DNA-directed RNA polymerases I, II, and III subunit RPABC4 (Polr2k) in Mus musculus

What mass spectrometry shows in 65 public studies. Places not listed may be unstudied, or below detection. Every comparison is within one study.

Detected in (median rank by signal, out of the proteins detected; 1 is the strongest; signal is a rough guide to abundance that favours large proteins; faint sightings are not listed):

  small cell lung cancer cells  no. 760 of 5700 (1 study)
  pluripotent stem cells  no. 1000 of 7000 (1 study)
  blastocyst  no. 1200 of 5200 (2 studies, 880 to 1600)
  cultured microglia  no. 1600 of 7000 (1 study)
  bone marrow inflammatory monocytes  no. 1800 of 6700 (1 study)
  tenocytes  no. 1800 of 6200 (1 study)
  BV-2 cells  no. 2000 of 7100 (2 studies, 1400 to 2600)
  CGR8 cells  no. 1900 of 6000 (1 study)
  ovary  no. 2600 of 7900 (1 study)
  pancreatic cancer cells  no. 2500 of 7100 (1 study)
  embryonic fibroblasts  no. 2400 of 6900 (10 studies, middle half 1600 to 4400)
  IMG microglial cells  no. 2600 of 7700 (2 studies, 1800 to 3500)
  CD4+ T cells  no. 2400 of 6100 (5 studies, 1200 to 3000)
  spinal cord macrophages  no. 2900 of 8400 (1 study)
  E0771 cells  no. 2500 of 6000 (1 study)
  T cells  no. 3000 of 7400 (1 study)
  NIH-3T3 cells  no. 2900 of 6800 (1 study)
  CD8+ T cells  no. 3100 of 7000 (4 studies, 2200 to 3700)
  thymus  no. 3500 of 7900 (2 studies, 2900 to 4100)
  spleen B cells  no. 3300 of 5900 (2 studies)
  colon  no. 3600 of 6800 (2 studies, 2500 to 4800)
  cancer-associated fibroblasts  no. 3300 of 5500 (1 study)
  glomerulus  no. 3900 of 7400 (2 studies, 2500 to 5300)
  intestinal epithelial cells  no. 4400 of 7300 (1 study)
  kidney glomerulus  no. 4800 of 8800 (1 study)
  cytotoxic T cells  no. 4100 of 6000 (1 study)
  testis  no. 5000 of 8900 (2 studies, 2700 to 7300)
  thoracic aorta  no. 4700 of 7900 (1 study)
  lymph node T cells  no. 4700 of 7000 (1 study)
  somites  no. 4800 of 7500 (1 study)
  fibroblasts  no. 5300 of 7900 (1 study)
  anterior presomitic mesoderm  no. 5200 of 7500 (1 study)
  posterior presomitic mesoderm  no. 5300 of 7800 (1 study)
  bone marrow-derived macrophages  no. 5500 of 7800 (1 study)

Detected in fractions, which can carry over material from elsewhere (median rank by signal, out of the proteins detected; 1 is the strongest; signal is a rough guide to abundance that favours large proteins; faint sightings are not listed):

  embryonic stem cells, chromatin  no. 1400 of 7900 (1 study)

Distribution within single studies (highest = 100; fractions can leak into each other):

  blastocyst 100, morula 35, late 2-cell embryo 23, 8-cell embryo 19, down to late 1-cell embryo 10

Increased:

  anti-IgM + anti-CD40 (40 h) vs naive, in B cells purified from lymph nodes of adult C57BL/6 mice: 1.8× (n=3)
  LPS plus dexamethasone vs LPS alone (24 h), in bone marrow-derived macrophages differentiated in vitro with M-CSF from C57BL/6J mice: 1.6× (n=4)
  Beng50 vs untreated, wild-type cells, in cultured mouse cells with wild-type ZNG1: quantified only in WT Beng50 (n=4)
  valinomycin vs vehicle, in mouse NIH-3T3 fibroblasts: quantified only in Valinomycin (n=3)

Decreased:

  methyl beta-cyclodextrin (6 h) vs vehicle, in membrane fraction of bone marrow cells from INR leukemic mice cultured ex vivo: 1.6× (n=3)
  methyl beta-cyclodextrin (24 h) vs vehicle, in membrane fraction of bone marrow cells from INR leukemic mice cultured ex vivo: 2.1× (n=3)
  72 h vs 0 h, in mouse embryonic stem cell-derived gastruloids: quantified only in 0 h (n=3)
  120 h vs 0 h, in mouse embryonic stem cell-derived gastruloids: quantified only in 0 h (n=3)
  ethanol vs untreated, in wild-type cells, in mouse kidney medullary (KM) cells: quantified only in WT untreated (n=3)
  ethanol vs untreated, in Bbs4 knockout cells, in mouse kidney medullary (KM) cells: quantified only in Bbs4 KO untreated (n=3)
  poly(I:C) (10 µg/ml, 24 h) vs untrained, in macrophages differentiated in culture from mouse Hoxb8 progenitors with M-CSF: 2.1× (n=4)
  IFN-γ activation vs resting, in phagosomes isolated from RAW264.7 mouse macrophages: 3.5× (n=3)

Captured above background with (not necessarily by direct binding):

  HA-IKZF1 wild-type pull-down vs control cells pull-down, in anti-HA pull-downs from mouse B3 pre-B cells: quantified only in IKZF1 wild type (n=3)
  FLAG-Eif4a2 isoform 1 pull-down vs empty FLAG vector, in anti-FLAG pull-downs from Eif4a2-knockout mouse embryonic stem cells: quantified only in Eif4a2 iso1 (n=3)